== CG32407 Uncharacterized protein, isoform A, Drosophila melanogaster ==

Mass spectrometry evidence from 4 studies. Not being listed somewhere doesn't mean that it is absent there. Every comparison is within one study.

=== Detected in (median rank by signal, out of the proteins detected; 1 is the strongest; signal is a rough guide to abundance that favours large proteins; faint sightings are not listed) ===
midgut: rank 630 of 2400 (1 study)
head: rank 1500 of 5300 (1 study)
whole body: rank 1800 of 3100 (1 study)

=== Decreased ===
Drosophila S2R+ cells; Fl(2)d knockdown vs lacZ control knockdown: 2.6× (n=4)
Drosophila S2R+ cells; Virilizer knockdown vs lacZ control knockdown: 2.3× (n=4)